## PE O-16:0_16:1

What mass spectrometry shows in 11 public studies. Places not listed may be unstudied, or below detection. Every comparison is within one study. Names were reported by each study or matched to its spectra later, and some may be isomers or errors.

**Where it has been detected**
  MIA PaCa-2 cells (Homo sapiens)	3 studies
  tongue (Homo sapiens)	1 study
  MCF-7 cells (Homo sapiens)	1 study
  T-47D cells (Homo sapiens)	1 study
  A549 cells (Homo sapiens)	1 study
  testis (Mus musculus)	1 study
  bone marrow-derived macrophages (Mus musculus)	1 study
  cerebellum (Mus musculus)	1 study
  hypothalamus (Mus musculus)	1 study
  medulla (Mus musculus)	1 study
  midbrain (Mus musculus)	1 study
  pons (Mus musculus)	1 study
  thalamus (Mus musculus)	1 study
  spleen (Myotis lucifugus)	1 study
  spleen (Myotis lucifugus with Pseudogymnoascus destructans)	1 study
  white adipose tissue (Myotis lucifugus)	1 study

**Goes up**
  TLR2 ligand (48 h) vs untreated [bone marrow-derived macrophages from male C57BL/6J mice]: 4.6-fold (n=4)
  TLR7 ligand (48 h) vs untreated [bone marrow-derived macrophages from male C57BL/6J mice]: 16-fold (n=4)
  TLR9 ligand (48 h) vs untreated [bone marrow-derived macrophages from male C57BL/6J mice]: 15-fold (n=4)
  TLR2 ligand (24 h) vs untreated [bone marrow-derived macrophages differentiated in culture from C57BL/6J mice]: 2-fold (n=4)
  TLR7 ligand (24 h) vs untreated [bone marrow-derived macrophages differentiated in culture from C57BL/6J mice]: 2.8-fold (n=4)
  TLR9 ligand (24 h) vs untreated [bone marrow-derived macrophages differentiated in culture from C57BL/6J mice]: 2.4-fold (n=4)
  TLR2 ligand (48 h) vs untreated [bone marrow-derived macrophages differentiated in culture from C57BL/6J mice]: 6-fold (n=4); this study has 2 more such comparisons
  TLR2 ligand (48 h) vs untreated, wild type [bone marrow-derived macrophages from C57BL/6J mice]: 5-fold (n=4)
  TLR2 ligand (48 h) vs untreated, TRIF knockout [bone marrow-derived macrophages from C57BL/6J mice]: 5.3-fold (n=4)
  TLR3 ligand (48 h) vs untreated, TRIF knockout [bone marrow-derived macrophages from C57BL/6J mice]: 2.5-fold (n=4)
  TLR4 ligand (48 h) vs untreated, TRIF knockout [bone marrow-derived macrophages from C57BL/6J mice]: 4.3-fold (n=3)
  TLR2 ligand (48 h) vs untreated [bone marrow-derived macrophages from C57BL/6J mice]: 5-fold (n=4)
  TLR4 ligand (48 h) vs untreated [bone marrow-derived macrophages from C57BL/6J mice]: 1.9-fold (n=4)
  TLR7 ligand (48 h) vs untreated [bone marrow-derived macrophages from C57BL/6J mice]: 8.2-fold (n=4)
  TLR9 ligand (48 h) vs untreated [bone marrow-derived macrophages from C57BL/6J mice]: 7-fold (n=4)
  TLR4 ligand vs untreated [bone marrow-derived macrophages from C57BL/6J mice, wild-type]: 3.8-fold (n=4)
  TLR4 ligand plus interferon-gamma vs untreated [bone marrow-derived macrophages from C57BL/6J mice, wild-type]: 2-fold (n=4)
  interferon-gamma vs untreated, in IFNAR knockout cells [bone marrow-derived macrophages from C57BL/6J mice, IFNAR knockout]: 2.2-fold (n=4)
  TLR4 ligand vs untreated, in IFNAR knockout cells [bone marrow-derived macrophages from C57BL/6J mice, IFNAR knockout]: 4-fold (n=4)
  TLR4 ligand plus interferon-gamma vs untreated, in IFNAR knockout cells [bone marrow-derived macrophages from C57BL/6J mice, IFNAR knockout]: 2.4-fold (n=4)

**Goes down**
  acetylated LDL preload vs untreated [bone marrow-derived macrophages from male C57BL/6J mice]: quantified only in untreated (n=4)
  TLR3 ligand (48 h) vs untreated [bone marrow-derived macrophages from male C57BL/6J mice]: quantified only in untreated (n=4)
  TLR3 ligand (24 h) vs untreated [bone marrow-derived macrophages differentiated in culture from C57BL/6J mice]: 2.1-fold (n=4)
  TLR3 ligand (48 h) vs untreated [bone marrow-derived macrophages differentiated in culture from C57BL/6J mice]: 1.9-fold (n=4)
  TLR3 ligand (48 h) vs untreated [bone marrow-derived macrophages from C57BL/6J mice]: 1.8-fold (n=4)
  TLR3 ligand vs untreated [bone marrow-derived macrophages from C57BL/6J mice, wild-type]: 1.9-fold (n=4)
  16 weeks vs 3 weeks old [cerebellum of male and female C57BL/6NCrl mice]: 2.1-fold (n=16)
  giredestrant plus palbociclib (7 days) vs DMSO [human MCF-7 breast cancer cells]: 1.6-fold (n=4)
  gemcitabine-resistant vs control [human MiaPaCa2 pancreatic cancer cells]: 2-fold (n=3)
  Fads2 knockout vs wild type [testis of 8-10 week old male C57BL/6J mice]: 5.4-fold (n=3)

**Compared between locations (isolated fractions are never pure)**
  cerebellum vs cerebral cortex, both 16 weeks old [Mus musculus]: 15-fold higher (n=16)